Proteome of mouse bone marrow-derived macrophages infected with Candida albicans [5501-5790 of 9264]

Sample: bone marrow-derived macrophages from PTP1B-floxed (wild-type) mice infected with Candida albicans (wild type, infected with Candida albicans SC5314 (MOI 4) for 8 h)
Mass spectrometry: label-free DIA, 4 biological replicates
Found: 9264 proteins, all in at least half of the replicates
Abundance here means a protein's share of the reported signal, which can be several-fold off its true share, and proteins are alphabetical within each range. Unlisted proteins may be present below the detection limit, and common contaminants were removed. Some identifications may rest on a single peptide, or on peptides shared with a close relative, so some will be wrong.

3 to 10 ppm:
Symbol,Accession,Name,Matched species
ABC1,A0A1D8PCI9,Protein kinase,Candida albicans
Abhd5,Q9DBL9,1-acylglycerol-3-phosphate O-acyltransferase ABHD5,Mus musculus
Acad10,Q8K370,Acyl-CoA dehydrogenase family member 10,Mus musculus
Adck1,Q9D0L4,AarF domain-containing protein kinase 1,Mus musculus
Aebp1,Q640N1,Adipocyte enhancer-binding protein 1,Mus musculus
Afg2a,Q3UMC0,ATPase family gene 2 protein homolog A,Mus musculus
Afg3l1,Q920A7,Mitochondrial inner membrane m-AAA protease component AFG3L1,Mus musculus
Agpat1,O35083,1-acyl-sn-glycerol-3-phosphate acyltransferase alpha,Mus musculus
AHP2,A0A1D8PR39,Ahp2p,Candida albicans
Akt1s1,Q9D1F4,Proline-rich AKT1 substrate 1,Mus musculus
ALG11,Q59S72,"GDP-Man:Man(3)GlcNAc(2)-PP-Dol alpha-1,2-mannosyltransferase",Candida albicans
Alg8,Q6P8H8,"Dolichyl pyrophosphate Glc1Man9GlcNAc2 alpha-1,3-glucosyltransferase",Mus musculus
Anapc1,P53995,Anaphase-promoting complex subunit 1,Mus musculus
Ap5z1,Q3U829,AP-5 complex subunit zeta-1,Mus musculus
Arhgap6,O54834,Rho GTPase-activating protein 6,Mus musculus
ARP8,A0A1D8PCJ9,Actin-related protein 8,Candida albicans
Arrdc1,Q99KN1,Arrestin domain-containing protein 1,Mus musculus
ASF1,Q59MV1,Histone chaperone ASF1,Candida albicans
Atf3,Q60765,Cyclic AMP-dependent transcription factor ATF-3,Mus musculus
Atg16l1,Q8C0J2,Autophagy-related protein 16-1,Mus musculus
ATO2,A0A1D8PJ42,Ato2p,Candida albicans
Bcl10,Q9Z0H7,B-cell lymphoma/leukemia 10,Mus musculus
Brd2,Q7JJ13,Bromodomain-containing protein 2,Mus musculus
CBF1,Q5A1E3,Transcriptional regulator CBF1,Candida albicans
Ccnd1,P25322,G1/S-specific cyclin-D1,Mus musculus
Cd2bp2,Q9CWK3,CD2 antigen cytoplasmic tail-binding protein 2,Mus musculus
Cd81,P35762,CD81 antigen,Mus musculus
CDC4,Q5A9A6,SCF ubiquitin ligase complex subunit,Candida albicans
CDC50,A0A1D8PQ78,Aminophospholipid translocase regulatory protein,Candida albicans
Cdkn2aip,Q8BI72,CDKN2A-interacting protein,Mus musculus
Cebpb,P28033,CCAAT/enhancer-binding protein beta,Mus musculus
Cetn2,Q9R1K9,Centrin-2,Mus musculus
CEX1,A0A1D8PS67,Cex1p,Candida albicans
Chil3,O35744,Chitinase-like protein 3,Mus musculus
Clec4a,Q9QZ15,C-type lectin domain family 4 member A,Mus musculus
Clpb,Q60649,Mitochondrial disaggregase,Mus musculus
Cnot9,Q9JKY0,CCR4-NOT transcription complex subunit 9,Mus musculus
Commd6,Q3V4B5,COMM domain-containing protein 6,Mus musculus
Cops7b,Q8BV13,COP9 signalosome complex subunit 7b,Mus musculus
CST20,P0CY24,Serine/threonine-protein kinase CST20,Candida albicans
Ctr9,Q62018,RNA polymerase-associated protein CTR9 homolog,Mus musculus
Ctu2,Q3U308,Cytoplasmic tRNA 2-thiolation protein 2,Mus musculus
Cwc22,Q8C5N3,Pre-mRNA-splicing factor CWC22 homolog,Mus musculus
DBP7,Q59S50,ATP-dependent RNA helicase DBP7,Candida albicans
DBP9,Q5A4P9,ATP-dependent RNA helicase DBP9,Candida albicans
Dcaf8,Q8N7N5,DDB1- and CUL4-associated factor 8,Mus musculus
Dcp1a,Q91YD3,mRNA-decapping enzyme 1A,Mus musculus
DCP2,A0A1D8PTQ2,Decapping enzyme complex catalytic subunit,Candida albicans
DJP1,A0A1D8PEX2,Djp1p,Candida albicans
Dpagt1,P42867,UDP-N-acetylglucosamine--dolichyl-phosphate N-acetylglucosaminephosphotransferase,Mus musculus
Dpep2,Q8C255,Dipeptidase 2,Mus musculus
Dsp,E9Q557,Desmoplakin,Mus musculus
Dtd2,Q8BHA3,D-aminoacyl-tRNA deacylase 2,Mus musculus
Dym,Q8CHY3,Dymeclin,Mus musculus
ECM29,A0A1D8PKU7,Ecm29p,Candida albicans
ECM331,Q5AGC4,Cell surface GPI-anchored protein ECM33,Candida albicans
Eepd1,Q3TGW2,Endonuclease/exonuclease/phosphatase family domain-containing protein 1,Mus musculus
EFM7,Q5A013,Protein N-terminal and lysine N-methyltransferase EFM7,Candida albicans
ENP2,A0A1D8PRE8,Ribosome biosynthesis protein,Candida albicans
Erc1,Q99MI1,ELKS/Rab6-interacting/CAST family member 1,Mus musculus
ERG7,Q04782,Lanosterol synthase,Candida albicans
Ergic3,Q9CQE7,Endoplasmic reticulum-Golgi intermediate compartment protein 3,Mus musculus
Erlec1,Q8VEH8,Endoplasmic reticulum lectin 1,Mus musculus
ESS1,Q59KZ2,Peptidyl-prolyl cis-trans isomerase,Candida albicans
Exosc1,Q9DAA6,Exosome complex component CSL4,Mus musculus
Fbxl22,Q8C7B6,F-box and leucine-rich protein 22,Mus musculus
Ferry3,Q91YN0,FERRY endosomal RAB5 effector complex subunit 3,Mus musculus
Fli1,P26323,Friend leukemia integration 1 transcription factor,Mus musculus
Fyn,P39688,Tyrosine-protein kinase Fyn,Mus musculus
GAL7,A0A1D8PCM2,Galactose-1-phosphate uridylyltransferase,Candida albicans
Galnt4,O08832,Polypeptide N-acetylgalactosaminyltransferase 4,Mus musculus
Gbp7,Q91Z40,Guanylate-binding protein 7,Mus musculus
Gfap,P03995,Glial fibrillary acidic protein,Mus musculus
Glipr1,Q9CWG1,Glioma pathogenesis-related protein 1,Mus musculus
Glrx5,Q80Y14,"Glutaredoxin-related protein 5, mitochondrial",Mus musculus
Gtf2e2,Q9D902,General transcription factor IIE subunit 2,Mus musculus
HAL3,A0A1D8PKD2,Phosphopantothenoylcysteine decarboxylase complex subunit,Candida albicans
Heatr6,Q6P1G0,HEAT repeat-containing protein 6,Mus musculus
Hint2,Q9D0S9,Adenosine 5'-monophosphoramidase HINT2,Mus musculus
Hmgb3,O54879,High mobility group protein B3,Mus musculus
HMX1,Q5AB97,Hmx1p,Candida albicans
Hnrnph3,D3YWT1,D3Heterogeneous nuclear ribonucleoprotein H3,Mus musculus
Hps3,Q91VB4,BLOC-2 complex member HPS3,Mus musculus
Ice2,Q3UZ18,Little elongation complex subunit 2,Mus musculus
Ifrd1,P19182,Interferon-related developmental regulator 1,Mus musculus
Inpp5b,Q8K337,"Type II inositol 1,4,5-trisphosphate 5-phosphatase",Mus musculus
Irak2,Q8CFA1,Interleukin-1 receptor-associated kinase-like 2,Mus musculus
Irak3,Q8K4B2,Interleukin-1 receptor-associated kinase 3,Mus musculus
Iws1,Q8C1D8,Protein IWS1 homolog,Mus musculus
Jagn1,Q5XKN4,Protein jagunal homolog 1,Mus musculus
Kidins220,A0A1Y7VME9,A0A1Y7Kinase D-interacting substrate 220,Mus musculus
Klkb1,P26262,Plasma kallikrein,Mus musculus
Krr1,Q8BGA5,KRR1 small subunit processome component homolog,Mus musculus
KTI12,A0A1D8PSF5,Kti12p,Candida albicans
Lamtor4,Q8CF66,Ragulator complex protein LAMTOR4,Mus musculus
LEU4,Q5AB86,2-isopropylmalate synthase,Candida albicans
Lhpp,Q9D7I5,Phospholysine phosphohistidine inorganic pyrophosphate phosphatase,Mus musculus
Llgl1,Q80Y17,Lethal(2) giant larvae protein homolog 1,Mus musculus
Lsg1,Q3UM18,Large subunit GTPase 1 homolog,Mus musculus
Map3k7,Q62073,Mitogen-activated protein kinase kinase kinase 7,Mus musculus
Marchf5,Q3KNM2,E3 ubiquitin-protein ligase MARCHF5,Mus musculus
Matk,P41242,Megakaryocyte-associated tyrosine-protein kinase,Mus musculus
Mcee,Q9D1I5,"Methylmalonyl-CoA epimerase, mitochondrial",Mus musculus
Med15,Q924H2,Mediator of RNA polymerase II transcription subunit 15,Mus musculus
Mfge8,P21956,Lactadherin,Mus musculus
MGM1,Q5AFB7,Dynamin-related GTPase,Candida albicans
Morf4l2,Q9R0Q4,Mortality factor 4-like protein 2,Mus musculus
MPP10,A0A1D8PFZ9,U3 small nucleolar ribonucleoprotein protein MPP10,Candida albicans
MRP17,Q5A4Z9,Mitochondrial 37S ribosomal protein YmS16,Candida albicans
Mrpl19,Q9D338,Large ribosomal subunit protein bL19m,Mus musculus
Mrpl21,Q9D1N9,Large ribosomal subunit protein bL21m,Mus musculus
Mrpl24,Q9CQ06,Large ribosomal subunit protein uL24m,Mus musculus
MRPL37,Q59VH8,Mitochondrial 54S ribosomal protein YmL37,Candida albicans
Mrpl46,Q9EQI8,Large ribosomal subunit protein mL46,Mus musculus
Mrps34,Q9JIK9,Small ribosomal subunit protein mS34,Mus musculus
Mrps35,Q8BJZ4,Small ribosomal subunit protein mS35,Mus musculus
Mrps7,Q80X85,Small ribosomal subunit protein uS7m,Mus musculus
Mtcl2,E1U8D0,Microtubule cross-linking factor 2,Mus musculus
Naa20,P61600,N-alpha-acetyltransferase 20,Mus musculus
Naa40,Q8VE10,N-alpha-acetyltransferase 40,Mus musculus
NAT2,A0A1D8PG06,Nat2p,Candida albicans
Ndufaf2,Q59J78,NADH dehydrogenase [ubiquinone] 1 alpha subcomplex assembly factor 2,Mus musculus
Nelfe,P19426,Negative elongation factor E,Mus musculus
Nhp2,Q9CRB2,H/ACA ribonucleoprotein complex subunit 2,Mus musculus
Nle1,Q8VEJ4,Notchless protein homolog 1,Mus musculus
Nlrx1,Q3TL44,NLR family member X1,Mus musculus
Nme4,Q9WV84,"Nucleoside diphosphate kinase, mitochondrial",Mus musculus
Nmt2,O70311,Glycylpeptide N-tetradecanoyltransferase 2,Mus musculus
NOG2,A0A1D8PQ82,Nucleolar GTP-binding protein 2,Candida albicans
NOP4,A0A1D8PD99,mRNA-binding ribosome biosynthesis protein,Candida albicans
NOT4,A0A1D8PSH4,CCR4-NOT core ubiquitin-protein ligase subunit,Candida albicans
NPL4,Q5AA50,Nuclear protein localization protein 4,Candida albicans
Nsa2,Q9CR47,Ribosome biogenesis protein NSA2 homolog,Mus musculus
Nudcd1,Q6PIP5,NudC domain-containing protein 1,Mus musculus
Nup210,Q9QY81,Nuclear pore membrane glycoprotein 210,Mus musculus
Nup43,P59235,Nucleoporin Nup43,Mus musculus
OBPALPHA,Q9UW21,Oxysterol-binding protein-like protein OBPalpha,Candida albicans
orf19.10347,Q5A214,Processing of GAS1 and ALP protein 2,Candida albicans
orf19.10757,Q5A881,LAA1-like C-terminal TPR repeats domain-containing protein,Candida albicans
orf19.10946,Q5A4J9,NADH:flavin oxidoreductase/NADH oxidase N-terminal domain-containing protein,Candida albicans
orf19.11096,Q59Y36,RNA polymerase II-associated protein 1,Candida albicans
orf19.11171,Q59VX1,Prefolding complex chaperone subunit,Candida albicans
orf19.11463,A0A1D8PP41,Putative RNA helicase,Candida albicans
orf19.11525,Q5AJX7,PH domain-containing protein,Candida albicans
orf19.11648,Q59SK0,4-nitrophenylphosphatase,Candida albicans
orf19.11763,A0A1D8PNH7,PKS_ER domain-containing protein,Candida albicans
orf19.12004,Q59TA2,Signal recognition particle subunit,Candida albicans
orf19.12353,A0A1D8PET7,RRM domain-containing protein,Candida albicans
orf19.1267.1,A0A1D8PMF5,Complex 1 LYR protein domain-containing protein,Candida albicans
orf19.12703,A0A1D8PFC1,Putative alanine--tRNA ligase,Candida albicans
orf19.12755,Q5A5V4,Uncharacterized protein,Candida albicans
orf19.13239,A0A1D8PGS6,Trafficking protein particle complex subunit BET3,Candida albicans
orf19.13250,A0A1D8PGR8,RRM domain-containing protein,Candida albicans
orf19.13269,Q59M52,DNA-directed RNA polymerase subunit beta,Candida albicans
orf19.13460,Q5ABD1,t-SNARE syntaxin,Candida albicans
orf19.13554,A0A1D8PTH5,Uncharacterized protein,Candida albicans
orf19.13695,A0A1D8PST6,TMEM14-domain-containing protein,Candida albicans
orf19.13819,Q5AH72,"Cytochrome c oxidase assembly protein COX20, mitochondrial",Candida albicans
orf19.13985,Q59R27,Mitochondrial presequence protease,Candida albicans
orf19.3223.1,A0A1D8PRX9,Uncharacterized protein,Candida albicans
orf19.4123,A0A1D8PH99,THO complex subunit 2,Candida albicans
orf19.4225.1,A0A1D8PND4,Mitochondrial 37S ribosomal protein YMR31,Candida albicans
orf19.6903,A0A1D8PQS2,DNA-directed RNA polymerase III subunit,Candida albicans
orf19.6923.1,A0A1D8PJT6,Uncharacterized protein,Candida albicans
orf19.6966,A0A1D8PK80,Bifunctional choline kinase/ethanolamine kinase,Candida albicans
orf19.7092,A0A1D8PQJ9,Ubiquinone biosynthesis protein,Candida albicans
orf19.7116,A0A1D8PQH1,RNA polymerase-associated protein LEO1,Candida albicans
orf19.7198,A0A1D8PRG1,CCR4-NOT core subunit,Candida albicans
orf19.7713,A0A1D8PDG5,Mitochondrial metal transporter 2,Candida albicans
orf19.7917,Q5AEI3,mRNA stability protein,Candida albicans
orf19.8332,A0A1D8PT84,Programmed cell death protein 5,Candida albicans
orf19.8499,A0A1D8PGX7,SED5-binding protein 3,Candida albicans
orf19.8639,A0A1D8PD32,Uncharacterized protein,Candida albicans
orf19.8792,Q59RK3,serine--tRNA ligase,Candida albicans
orf19.8880,A0A1D8PLX3,Putative RNA methyltransferase,Candida albicans
orf19.9058,Q5ALU3,COX assembly mitochondrial protein,Candida albicans
orf19.9542,A0A1D8PGD2,Membrane protein PTM1,Candida albicans
orf19.9595,Q5AD20,AMMECR1 domain-containing protein,Candida albicans
orf19.9944,A0A1D8PSF4,GTP-binding protein,Candida albicans
Paf1,Q8K2T8,RNA polymerase II-associated factor 1 homolog,Mus musculus
Pank4,Q80YV4,4'-phosphopantetheine phosphatase,Mus musculus
Paxbp1,P58501,PAX3- and PAX7-binding protein 1,Mus musculus
Pcnt,P48725,Pericentrin,Mus musculus
Pcolce,Q61398,Procollagen C-endopeptidase enhancer 1,Mus musculus
Pcyox1l,Q8C7K6,Prenylcysteine oxidase 1-like,Mus musculus
Pdk3,Q922H2,"[Pyruvate dehydrogenase (acetyl-transferring)] kinase isozyme 3, mitochondrial",Mus musculus
Pdzd8,B9EJ80,PDZ domain-containing protein 8,Mus musculus
Pgk2,P09041,Phosphoglycerate kinase 2,Mus musculus
Phkb,Q7TSH2,Phosphorylase b kinase regulatory subunit beta,Mus musculus
Pitpnc1,Q8K4R4,Cytoplasmic phosphatidylinositol transfer protein 1,Mus musculus
Pitpnm1,O35954,Membrane-associated phosphatidylinositol transfer protein 1,Mus musculus
PKC1,Q5ANK2,protein kinase C,Candida albicans
Pno1,Q9CPS7,RNA-binding protein PNO1,Mus musculus
Pnpla7,A2AJ88,Patatin-like phospholipase domain-containing protein 7,Mus musculus
Pola2,P33611,DNA polymerase alpha subunit B,Mus musculus
Ppp3cb,P48453,Serine/threonine-protein phosphatase 2B catalytic subunit beta isoform,Mus musculus
PPT1,A0A1D8PJ89,Serine/threonine-protein phosphatase,Candida albicans
PPX1,Q59X24,Exopolyphosphatase,Candida albicans
Prkch,P23298,Protein kinase C eta type,Mus musculus
Prpf38b,Q80SY5,Pre-mRNA-splicing factor 38B,Mus musculus
PSD1,Q5ABC5,"Phosphatidylserine decarboxylase proenzyme 1, mitochondrial",Candida albicans
Pstpip2,Q99M15,Proline-serine-threonine phosphatase-interacting protein 2,Mus musculus
PTC7,A0A1D8PL06,Protein phosphatase,Candida albicans
Ptpmt1,Q66GT5,Phosphatidylglycerophosphatase and protein-tyrosine phosphatase 1,Mus musculus
Q3TQI7,Q3TQI7,Splicing factor C9orf78 homolog,Mus musculus
Q8R3Y5,Q8R3Y5,Uncharacterized protein C19orf47 homolog,Mus musculus
Q9D937,Q9D937,Uncharacterized protein C11orf98 homolog,Mus musculus
Rab34,Q64008,Ras-related protein Rab-34,Mus musculus
Ralbp1,Q62172,RalA-binding protein 1,Mus musculus
Rasgef1b,Q8JZL7,Ras-GEF domain-containing family member 1B,Mus musculus
Rbm10,Q99KG3,RNA-binding protein 10,Mus musculus
Rbm19,Q8R3C6,Probable RNA-binding protein 19,Mus musculus
Rbm26,Q6NZN0,RNA-binding protein 26,Mus musculus
Rdh13,Q8CEE7,Retinol dehydrogenase 13,Mus musculus
Reep3,Q99KK1,Receptor expression-enhancing protein 3,Mus musculus
Rin2,Q9D684,Ras and Rab interactor 2,Mus musculus
Rmdn2,Q8BSE0,Regulator of microtubule dynamics protein 2,Mus musculus
Rnaseh2a,Q9CWY8,Ribonuclease H2 subunit A,Mus musculus
Rnf7,Q9WTZ1,RING-box protein 2,Mus musculus
Romo1,P60603,Reactive oxygen species modulator 1,Mus musculus
ROT2,Q5A4X3,Glucan 1\3-alpha-glucosidase ROT2,Candida albicans
Rpap3,Q9D706,RNA polymerase II-associated protein 3,Mus musculus
RPB7,Q5A8Y7,DNA-directed RNA polymerase subunit,Candida albicans
RRP9,Q5A213,Rrp9p,Candida albicans
RTF1,A0A1D8PQN1,Rtf1p,Candida albicans
Rwdd4,Q9CPR1,RWD domain-containing protein 4,Mus musculus
Sbno1,Q689Z5,Protein strawberry notch homolog 1,Mus musculus
Scaf11,E9PZM7,E9SR-related CTD-associated factor 11,Mus musculus
Sdhd,Q9CXV1,"Succinate dehydrogenase [ubiquinone] cytochrome b small subunit, mitochondrial",Mus musculus
SDS22,Q5AHH6,Type 1 protein phosphatase-activating protein,Candida albicans
SEC10,A0A1D8PMS7,Exocyst subunit,Candida albicans
SEC34,Q59WC9,Conserved oligomeric Golgi complex subunit 3,Candida albicans
SEC9,Q59XP0,Protein transport protein SEC9,Candida albicans
Selenot,P62342,Thioredoxin reductase-like selenoprotein T,Mus musculus
Septin6,Q9R1T4,Septin-6,Mus musculus
Shmt1,P50431,"Serine hydroxymethyltransferase, cytosolic",Mus musculus
Slc16a10,Q3U9N9,Monocarboxylate transporter 10,Mus musculus
Slc25a17,O70579,Peroxisomal membrane protein PMP34,Mus musculus
Slc25a45,Q8CFJ7,Solute carrier family 25 member 45,Mus musculus
SMD2,A0A1D8PHP3,Small nuclear ribonucleoprotein Sm D2,Candida albicans
Smg9,Q9DB90,Nonsense-mediated mRNA decay factor SMG9,Mus musculus
SNP3,A0A1D8PSP7,U6 snRNA-associated Sm-like protein LSm2,Candida albicans
Spi1,P17433,Transcription factor PU.1,Mus musculus
SPS20,Q59SL5,"2,4-dienoyl-CoA reductase [(3E)-enoyl-CoA-producing]",Candida albicans
SSQ1,A0A1D8PRH1,Hsp70 family ATPase,Candida albicans
Stag1,Q9D3E6,Cohesin subunit SA-1,Mus musculus
Stx6,Q9JKK1,Syntaxin-6,Mus musculus
Supv3l1,Q80YD1,"ATP-dependent RNA helicase SUPV3L1, mitochondrial",Mus musculus
Syvn1,Q9DBY1,E3 ubiquitin-protein ligase synoviolin,Mus musculus
Tacc3,Q9JJ11,Transforming acidic coiled-coil-containing protein 3,Mus musculus
Tbc1d1,Q60949,TBC1 domain family member 1,Mus musculus
Tcf25,Q8R3L2,Ribosome quality control complex subunit TCF25,Mus musculus
Tgfbrap1,Q3UR70,Transforming growth factor-beta receptor-associated protein 1,Mus musculus
Tifa,Q793I8,TRAF-interacting protein with FHA domain-containing protein A,Mus musculus
TIM17,Q59LI2,Mitochondrial import inner membrane translocase subunit TIM17,Candida albicans
Timm9,Q9WV98,Mitochondrial import inner membrane translocase subunit Tim9,Mus musculus
Tnip1,Q9WUU8,TNFAIP3-interacting protein 1,Mus musculus
Trabd,Q99JY4,TraB domain-containing protein,Mus musculus
Trem2,Q99NH8,Triggering receptor expressed on myeloid cells 2,Mus musculus
Trim30a,P15533,Tripartite motif-containing protein 30A,Mus musculus
Trim5,E9PV98,E9Tripartite motif-containing 5,Mus musculus
Triobp,Q99KW3,TRIO and F-actin-binding protein,Mus musculus
TRM6,Q5A6Q4,tRNA (adenine(58)-N(1))-methyltransferase non-catalytic subunit TRM6,Candida albicans
Ttf2,Q5NC05,Transcription termination factor 2,Mus musculus
Ttl,P38585,Tubulin--tyrosine ligase,Mus musculus
TYR1,Q5AMP2,Prephenate dehydrogenase,Candida albicans
UBA2,A0A1D8PE77,Ubiquitin-activating enzyme E1-like,Candida albicans
Ubap1,Q8BH48,Ubiquitin-associated protein 1,Mus musculus
Ube2o,Q6ZPJ3,(E3-independent) E2 ubiquitin-conjugating enzyme UBE2O,Mus musculus
Ubqln4,Q99NB8,Ubiquilin-4,Mus musculus
UNG1,A0A1D8PKH5,Uracil-DNA glycosylase,Candida albicans
UTP13,A0A1D8PNG5,Utp13p,Candida albicans
Utp14a,Q640M1,U3 small nucleolar RNA-associated protein 14 homolog A,Mus musculus
UTP18,A0A1D8PRJ5,Utp18p,Candida albicans
Uxs1,Q91XL3,UDP-glucuronic acid decarboxylase 1,Mus musculus
VCX1,Q59QB4,Vacuolar calcium ion transporter,Candida albicans
Vps37c,Q8R105,Vacuolar protein sorting-associated protein 37C,Mus musculus
VPS4,Q5AG40,Vacuolar protein sorting-associated protein 4,Candida albicans
VRG4,Q5A477,GDP-mannose transporter,Candida albicans
Vti1a,O89116,Vesicle transport through interaction with t-SNAREs homolog 1A,Mus musculus
Wdr45b,Q9CR39,WD repeat domain phosphoinositide-interacting protein 3,Mus musculus
Wdr46,Q9Z0H1,WD repeat-containing protein 46,Mus musculus
Wipi2,Q80W47,WD repeat domain phosphoinositide-interacting protein 2,Mus musculus
YMC1,Q59WC2,Organic acid transporter,Candida albicans
YPT72,A0A1D8PHR9,Rab family GTPase,Candida albicans
YSA1,Q5ADP5,ADP-ribose diphosphatase,Candida albicans
Zbtb7a,O88939,Zinc finger and BTB domain-containing protein 7A,Mus musculus
Zc3h14,Q8BJ05,Zinc finger CCCH domain-containing protein 14,Mus musculus
Zdhhc20,Q5Y5T1,Palmitoyltransferase ZDHHC20,Mus musculus
Znf326,O88291,DBIRD complex subunit ZNF326,Mus musculus